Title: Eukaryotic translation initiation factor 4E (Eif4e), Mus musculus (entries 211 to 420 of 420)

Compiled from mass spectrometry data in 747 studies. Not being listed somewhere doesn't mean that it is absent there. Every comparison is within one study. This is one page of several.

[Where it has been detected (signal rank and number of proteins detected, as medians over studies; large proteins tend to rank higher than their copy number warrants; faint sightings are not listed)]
- bone marrow-derived dendritic cells — rank 1100 of 2900 (2 studies, 870 to 1300)
- lacrimal gland — rank 790 of 1500 (1 study)
- blood plasma — rank 1000 of 2400 (1 study)
- 1-cell embryo — rank 1000 of 2500 (1 study)
- MIN6 cells — rank 1600 of 5600 (2 studies, 750 to 2400)
- skeletal muscle — rank 1200 of 3300 (15 studies, middle half 930 to 1300)
- hippocampal CA pyramidal cell layer — rank 1300 of 3800 (1 study)
- retina — rank 1400 of 4500 (10 studies, middle half 1400 to 1600)
- heart left ventricle — rank 1400 of 4200 (5 studies, 690 to 2000)
- brainstem — rank 1500 of 5000 (2 studies)
- heart — rank 1300 of 4000 (28 studies, middle half 1100 to 1700)
- liver — rank 1500 of 4900 (82 studies, middle half 1200 to 1900)
- astrocytes — rank 1800 of 6800 (2 studies, 1100 to 2500)
- tibialis anterior muscle — rank 960 of 2000 (3 studies, 380 to 1400)
- nucleus accumbens — rank 1600 of 5400 (1 study)
- cecum — rank 1400 of 4200 (1 study)
- spermatogonia — rank 1700 of 5900 (2 studies, 1400 to 2000)
- hippocampus — rank 1500 of 4300 (40 studies, middle half 1100 to 1700)
- lung tumor-derived cells — rank 1000 of 2000 (1 study)
- bone marrow-derived dendritic cells (Mus musculus with Murine coronavirus) — rank 1100 of 2600 (1 study)
- naive CD4+ T cells — rank 1400 of 3800 (3 studies, 1200 to 2400)
- B16 cells — rank 1700 of 5600 (1 study)
- corpus callosum — rank 1600 of 5100 (2 studies, 1000 to 2300)
- 2-cell embryo — rank 1100 of 2200 (1 study)
- ileum — rank 1800 of 6100 (1 study)
- spleen B cells — rank 1800 of 5900 (2 studies, 1100 to 2400)
- TtT/GF cells — rank 1000 of 2000 (1 study)
- prostate — rank 1300 of 3100 (2 studies, 990 to 1600)
- lymph node T cells — rank 1900 of 7000 (1 study)
- cortical thymic epithelial cells — rank 1200 of 2900 (1 study)
- distal colon — rank 1800 of 6000 (1 study)
- brain — rank 1600 of 5000 (41 studies, middle half 1300 to 2000)
- tendon — rank 1400 of 3600 (1 study)
- peritoneal mast cells — rank 1600 of 4700 (1 study)
- colon — rank 1400 of 3300 (12 studies, middle half 1100 to 1500)
- EpH4 cells — rank 1000 of 1800 (1 study)
- hepatocytes — rank 1700 of 5300 (4 studies, 1200 to 3300)
- circle of Willis — rank 1500 of 4000 (1 study)
- striatum — rank 1900 of 6100 (6 studies, 1200 to 3700)
- glomerular endothelial cells — rank 1500 of 4000 (1 study)
- bone marrow neutrophils — rank 1500 of 4000 (3 studies, 980 to 1800)
- embryo head — rank 2100 of 7400 (1 study)
- prefrontal cortex — rank 1800 of 5600 (4 studies, 1200 to 2400)
- brain endothelial cells — rank 1600 of 4300 (5 studies, 690 to 1900)
- proximal colon — rank 1900 of 5900 (1 study)
- blood basophils — rank 1500 of 3700 (1 study)
- aortic arch — rank 1000 of 1700 (1 study)
- pulmonary artery smooth muscle cells — rank 1200 of 2200 (1 study)
- muscle — rank 1500 of 3500 (2 studies, 1400 to 1500)
- dentate gyrus granule cell layer — rank 1500 of 3700 (1 study)
- neural retina — rank 2000 of 6200 (2 studies)
- colonic mucus — rank 980 of 1500 (1 study)
- sciatic nerve — rank 1900 of 5500 (6 studies, 950 to 2600)
- synovial fluid — rank 1100 of 2000 (1 study)
- Hoxb8-derived neutrophils — rank 1600 of 3900 (1 study)
- saliva — rank 1300 of 2700 (1 study)
- skin fibroblasts — rank 1900 of 5400 (1 study)
- splenic CD4+ T cells — rank 1100 of 1700 (1 study)
- KPK cells — rank 1600 of 3700 (1 study)
- thalamus — rank 2500 of 8800 (1 study)
- spinal cord neural stem cells — rank 2000 of 5400 (1 study)
- medial prefrontal cortex — rank 1300 of 2400 (1 study)
- cerebrospinal fluid — rank 1400 of 2800 (1 study)
- alveolar type 2 cells — rank 1700 of 3700 (1 study)
- motor cortex — rank 1300 of 2100 (1 study)
- sublingual gland — rank 1700 of 3900 (1 study)
- cortical GFP-negative cells — rank 1800 of 3900 (2 studies, 1600 to 1900)
- MH22a cells — rank 2300 of 6300 (1 study)
- nucleus pulposus — rank 1900 of 4300 (1 study)
- lymph node fibroblastic reticular cells — rank 1500 of 2800 (1 study)
- glomerulus — rank 1900 of 4200 (5 studies, 1500 to 2700)
- muscle satellite cells — rank 1500 of 2700 (1 study)
- B16-F10 cells — rank 2600 of 7400 (1 study)
- aorta — rank 2000 of 4400 (3 studies, 1100 to 2000)
- ML-1 cells — rank 2500 of 7000 (1 study)
- forebrain — rank 2100 of 4700 (2 studies, 1100 to 3000)
- gastric epithelial cells — rank 2000 of 4400 (1 study)
- sperm — rank 2100 of 4600 (2 studies, 1700 to 2400)
- cortical astrocytes — rank 2500 of 6500 (1 study)
- naive CD8+ T cells — rank 2100 of 4700 (2 studies, 1800 to 2400)
- KP-1 cells — rank 1900 of 3600 (1 study)
- liver sinusoidal endothelial cells — rank 2500 of 6500 (1 study)
- small intestine epithelium — rank 2100 of 4200 (2 studies, 1900 to 2300)
- liver-recruited macrophages — rank 2200 of 4600 (1 study)
- cortical neurons (Mus musculus with West Nile virus) — rank 2300 of 4800 (1 study)
- alveolar macrophages — rank 2100 of 4000 (1 study)
- heart infarct border zone — rank 1800 of 2900 (1 study)
- mesangial cells — rank 2000 of 3500 (1 study)
- mixed forebrain culture — rank 2000 of 3300 (1 study)
- cortical cultures — rank 2300 of 4200 (1 study)
- liver endothelial cells — rank 2400 of 4100 (1 study)
- fetal liver HSPCs — rank 2300 of 3800 (1 study)
- cortical cultures (Mus musculus with Human alphaherpesvirus 1) — rank 2500 of 4100 (1 study)
- colon epithelium (Mus musculus with Citrobacter rodentium) — rank 3400 of 6300 (1 study)
- colon epithelial cells — rank 3300 of 4700 (5 studies, 830 to 3700)

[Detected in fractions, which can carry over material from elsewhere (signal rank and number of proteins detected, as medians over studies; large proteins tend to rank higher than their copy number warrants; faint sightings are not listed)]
- mesothelial cells, cytosol — rank 320 of 4200 (1 study)
- J774 macrophages, light membranes — rank 330 of 3100 (1 study)
- small intestinal epithelial cells, cytosol — rank 460 of 4900 (1 study)
- bone marrow neutrophils, neutrophil extracellular traps (Mus musculus with SFTS virus) — rank 440 of 4200 (1 study)
- stem cells, chromatin — rank 470 of 4300 (1 study)
- cancer-associated fibroblasts, culture medium — rank 420 of 3400 (1 study)
- bone marrow, cytoplasm — rank 650 of 7300 (1 study)
- hepatic stellate cells, cytosol — rank 460 of 3100 (1 study)
- C2C12 cells, cytoplasm — rank 780 of 6900 (1 study)
- liver, extracellular matrix — rank 500 of 2800 (1 study)
- cortical neuron soma, soma — rank 730 of 5800 (1 study)
- embryonic fibroblasts, cytoplasm — rank 440 of 2000 (1 study)
- mesothelial cells, membranes — rank 760 of 6000 (1 study)
- bone marrow neutrophils, neutrophil extracellular traps — rank 700 of 4600 (1 study)
- frontal cortex, synaptosomes — rank 570 of 3000 (1 study)
- embryonic stem cells, cytosol — rank 620 of 3300 (1 study)
- brain microvessels, microvascular fragments — rank 1000 of 9100 (1 study)
- cerebral cortex, cytosol — rank 990 of 8200 (1 study)
- blood plasma, extracellular vesicles — rank 440 of 1500 (1 study)
- liver, nuclear extract — rank 910 of 6500 (1 study)
- GT1-7 cells, light organelle pellet — rank 710 of 3500 (1 study)
- hippocampus, cytosol — rank 1100 of 7800 (1 study)
- kidney, nuclear extract — rank 1000 of 7200 (1 study)
- pachytene/diplotene/diakinesis spermatocytes, chromatin — rank 570 of 2000 (1 study)
- E0771 LM2 cells, plasma membrane — rank 780 of 3300 (1 study)
- iKras PDAC cells, OOPS organic phase — rank 710 of 2800 (1 study)
- embryonic stem cells, chromatin — rank 1200 of 7900 (1 study)
- lung, nuclear extract — rank 1200 of 7400 (1 study)
- T-cell blasts, exosomes — rank 830 of 3500 (1 study)
- embryonic stem cells, nucleus — rank 1100 of 5400 (2 studies, 960 to 1200)
- brain endothelial cells, extracellular vesicles — rank 1100 of 4900 (1 study)
- GT1-7 cells, mitochondria — rank 910 of 3400 (1 study)
- embryonic fibroblasts, membranes — rank 980 of 3700 (1 study)
- small intestinal epithelial cells, membranes — rank 1300 of 6400 (1 study)
- cortical neuron neurites, neurites — rank 1100 of 4500 (1 study)
- retina photoreceptor segments, photoreceptor segments — rank 910 of 3000 (1 study)
- astrocytes, culture medium — rank 980 of 3400 (1 study)
- pancreas, soluble fraction — rank 1100 of 4000 (1 study)
- cerebral cortex, synaptosomes — rank 1600 of 8100 (1 study)
- striatum, synaptosomes — rank 1700 of 7800 (1 study)
- inferior colliculus, synaptosome-enriched P2 fraction — rank 1300 of 4700 (1 study)
- early differentiated embryonic stem cells, chromatin — rank 1200 of 4200 (1 study)
- hippocampus, synaptosomes — rank 1800 of 8100 (1 study)
- liver, cytoplasm — rank 1700 of 6600 (1 study)
- bone marrow, membranes — rank 2100 of 8500 (1 study)
- gonadal white adipocytes, culture medium — rank 2000 of 6900 (1 study)

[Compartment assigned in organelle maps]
- cytosol — RAW264.7 cells
- cytoplasm — liver

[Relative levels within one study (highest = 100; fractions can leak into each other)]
- glomerular endothelial cells 100, podocytes 87, mesangial cells 44
- thymus 100, spleen 51, lung 30, kidney 13
- BV-2 cells 100, cultured microglia 58, microglia 41
- liver 100, kidney 76, brain 51
- paw skin 100, dorsal root ganglion 34, dorsal spinal cord 16, sciatic nerve 11
- fractions of neural stem cells: cytosol 100, whole 65, nucleus 29
- fractions of 4T1 cells: large extracellular vesicles 100, small extracellular vesicles 82, 2800 g pellet 78, blebbisomes 35, down to motile vesicles 24

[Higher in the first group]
- mouse oocytes and preimplantation embryos; 8-cell embryo vs 4-cell embryo: 1.5× (n=3)
- secreted proteins in concentrated culture supernatant of mouse 9091 pancreatic cancer cells; trametinib plus nintedanib (3 days) vs untreated: 2.3× (n=3)
- primary B cells from mouse lymph nodes, activated in culture; LPS + IL-4 stimulation vs naive: 2.2× (n=3)
- primary B cells from mouse lymph nodes; activated vs naive: 1.5× (n=3)
- CD19+ B cells sorted from lymph nodes of adult C57BL/6 mice; LPS and IL-4 (24 h) vs naive: 1.5× (n=3)
- B cells purified from lymph nodes of adult C57BL/6 mice; anti-CD40 (40 h) vs naive: 1.7× (n=3)
- B cells purified from lymph nodes of adult C57BL/6 mice; anti-CD40 + IL-4 (40 h) vs naive: 1.7× (n=3)
- B cells purified from lymph nodes of adult C57BL/6 mice; anti-IgM (40 h) vs naive: 2.8× (n=3)
- B cells purified from lymph nodes of adult C57BL/6 mice; anti-IgM + anti-CD40 (40 h) vs naive: 2.9× (n=3); this study has 2 more such comparisons
- conditioned medium (secretome) of cultured wild-type mouse bone marrow-derived macrophages; M1 polarisation vs M0, wild-type macrophages: 1.8× (n=4)
- CD8+ T cells from wild-type mice; CD3/CD28 stimulation for 48 h vs not stimulated, Foxk1 knockout: 1.8× (n=4)
- mouse embryonic stem cell-derived gastruloids; 120 h vs 0 h: 1.5× (n=3)
- medium conditioned for 24 h by gonadal white adipose tissue adipocytes from high-fat-diet-fed mice; medium from Atg7 knockout adipocytes vs medium from wild type adipocytes, both on high-fat diet: 1.6× (n=4)
- heart of young mice; cardiac-specific Cox10 knockout vs wild type: 1.3× (n=5)
- naive CD4+ T cells purified from spleens of mice; 24 h activation with anti-CD3/CD28 vs resting, young mice: 1.7× (n=3)
- mouse NIH-3T3 fibroblasts; valinomycin vs vehicle: 1.6× (n=3)
- paw skin (dermis and epidermis) of C57BL/6J mice; 14-week-old vs 4-week-old females: 1.6× (n=4)
- primary hepatocytes isolated from liver of adult male C57BL/6NTac mice and 2D-cultured vs liver of adult male C57BL/6NTac mice; 24 h 2D culture of primary hepatocytes vs whole liver: 1.6× (n=8)
- phagosomes isolated from RAW264.7 mouse macrophages; IFN-γ activation vs resting: 2.2× (n=3)
- flow-sorted splenic CD4+ T cells from Plasmodium chabaudi-infected mice at day 6 of infection; activated (CD11a-positive) vs control (CD11a-negative) CD4+ T cells, in wild-type mice: 1.9× (n=3)
- flow-sorted splenic CD4+ T cells from Plasmodium chabaudi-infected mice at day 6 of infection; activated (CD11a-positive) vs control (CD11a-negative) CD4+ T cells, in P2rx7 knockout mice: 2× (n=3)

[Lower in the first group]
- subcellular fractions of mouse Ba/F3 cells expressing FLT3-ITD in the juxtamembrane domain; midostaurin (100 nM, 24 h) vs untreated: 1.6× (n=3)
- ex vivo lumbar dorsal root ganglia of adult male C57BL/6 mice; SCF (1 h) vs vehicle: 1.5× (n=5)
- mouse embryonic fibroblasts and early iPSC colonies during reprogramming with Yamanaka factors; CYLD-deficient vs wild-type, day 4 of reprogramming: 1.8× (n=3)
- neutrophils differentiated from mouse Hoxb8 cells for 4 days vs mouse Hoxb8 cell-derived progenitors, before differentiation; day 4 neutrophils vs day 0 progenitors, control cells: 2.1× (n=3)
- mitochondria isolated from liver of adult C3H/HeJ mice; DEN-induced tumor vs saline-treated liver: 1.7× (n=8)
- oocytes isolated from mouse ovaries; postnatal day 5 vs day 2: 1.9× (n=6)
- sorted male germ cells from mouse testis; zygotene vs leptotene spermatocytes: 1.7× (n=3)
- testes of adult mice; Mov10l1 conditional knockout vs littermate control: 1.9× (n=5)
- testis of six-week-old male C57 mice; NHWD870 (4 mg/kg, 3 weeks) vs untreated: 1.4× (n=3)

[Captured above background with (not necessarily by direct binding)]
- BioID streptavidin pull-downs from cultured mouse cortical neurons; SNCA BioID pull-down vs luciferase BioID control: 2.1× (n=3)
- streptavidin pull-downs from L3-L5 dorsal root ganglia of adult mice fed biotin water; Advillin-Cre TurboID vs Cre-negative control, both given biotin water: 7.7× (n=8)
- anti-FLAG pull-downs from Eif4a2-knockout mouse embryonic stem cells; FLAG-Eif4a2 isoform 1 pull-down vs empty FLAG vector: 190× (n=3)
- acyl-biotin exchange pull-downs from immortalized mouse bone marrow-derived macrophages; hydroxylamine-treated vs no-hydroxylamine control, untreated cells: 3.2× (n=3)
- anti-TBL1XR1 pull-downs from mouse MIN6 insulinoma cells vs anti-FLAG control pull-downs from mouse MIN6 insulinoma cells; anti-TBL1XR1 pull-down vs anti-FLAG control pull-down: 19× (n=4)
- co-immunoprecipitations from mouse N2A cells expressing HA-tagged human SFPQ variants or empty vector; wild-type SFPQ pull-down vs empty vector: 3.2× (n=4)
- co-immunoprecipitations from mouse N2A cells expressing HA-tagged human SFPQ variants or empty vector; altSFPQ pull-down vs empty vector: 3.7× (n=4)
- co-immunoprecipitations from mouse N2A cells expressing HA-tagged human SFPQ variants or empty vector; NLS-truncated SFPQ pull-down vs empty vector: 3× (n=4)
- co-immunoprecipitations from mouse N2A cells expressing HA-tagged human SFPQ variants or empty vector; wild-type SFPQ pull-down vs empty vector, both under oxidative stress: 2.4× (n=4); this study has 2 more such comparisons
- nucleic acid affinity pull-downs from lysates of mouse RAW 264.7 macrophages; 5' cap ssRNA vs 5' hydroxyl ssRNA: 84× (n=4)
- nucleic acid affinity pull-downs from lysates of mouse RAW 264.7 macrophages; 5' cap0 ssRNA vs 5' hydroxyl ssRNA: 2500× (n=4)
- nucleic acid affinity pull-downs from lysates of mouse RAW 264.7 macrophages; 5' cap1 ssRNA vs 5' hydroxyl ssRNA: 670× (n=4)

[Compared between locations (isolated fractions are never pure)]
- extracellular vesicles from mouse 4T1 breast cancer cells; MoVes vs small EVs: 3× lower (n=3)
- extracellular vesicles from mouse 4T1 breast cancer cells; MoVes vs large EVs: 4.7× lower (n=3)
- Mus musculus; brain capillary fraction vs whole brain lysate: 2.1× lower (n=4)
- Mus musculus; dorsal spinal cord vs dorsal root ganglia: 2× lower (n=6)
- Mus musculus; kidney vs brain: 1.4× higher (n=2)
- Mus musculus; liver vs brain: 1.9× higher (n=2)
- Mus musculus; lung vs kidney: 2× higher (n=3)
- Mus musculus; mesangial cells vs endothelial cells: 2.1× lower (n=5)
- mouse neural stem cells; nucleus vs whole cell input: 2.1× lower (n=4)
- mouse neural stem cells; nucleus vs cytosol: 3.4× lower (n=4)
- Mus musculus; outer nuclear layer vs photoreceptor segments, in control mice: 2× lower (n=6)
- Mus musculus; epithelial cell-enriched fraction vs whole jejunum tissue: 1.5× lower (n=9)
- Mus musculus T-cell blasts; TIS vs parental cell lysate: 6.7× lower (n=3)
- Mus musculus T-cell blasts; exosomes vs parental cell lysate: 9.3× lower (n=3)
- Mus musculus; thymus vs spleen: 1.7× higher (n=3)

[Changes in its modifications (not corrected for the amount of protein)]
- S209 phosphorylation (P63073): hippocampus of adult male C57BL/6N mice; pilocarpine-induced status epilepticus vs mock treatment, both 4 h after, diazepam given to both: 1.5× higher (n=4)
- S24 phosphorylation (P63073): mouse Ba/F3 cells expressing FLT3-ITD with the insertion in the juxtamembrane domain; quizartinib (24 h) vs untreated: 2.1× higher (n=4)
- S24 phosphorylation (P63073): ULK1/ULK2 double knockout mouse embryonic fibroblasts; HBSS starvation (1 h) vs fed DMEM, in ULK1-re-expressing cells: 1.8× higher (n=5)